**Zea mays FAD/NAD(P)-binding oxidoreductase (LOC100282665)**

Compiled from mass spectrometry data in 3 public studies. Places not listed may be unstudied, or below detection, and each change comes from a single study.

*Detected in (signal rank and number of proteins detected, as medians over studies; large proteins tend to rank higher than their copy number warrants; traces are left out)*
- leaf | rank 40 of 1500 (3 studies, 21 to 82)

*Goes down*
- leaves of popcorn inbred line P2 (high nitrogen use efficiency) at V6 stage; low nitrogen (10% N) vs high nitrogen (100% N): 1.8-fold (n=3)
- leaves of popcorn maize seedlings of the osmotic-tolerant inbred line 1824-2; PEG osmotic stress vs control in tolerant line: 4.5-fold (n=3)
- leaves of popcorn maize seedlings of the osmotic-sensitive inbred line 1877-3; PEG osmotic stress vs control in sensitive line: 6.5-fold (n=3)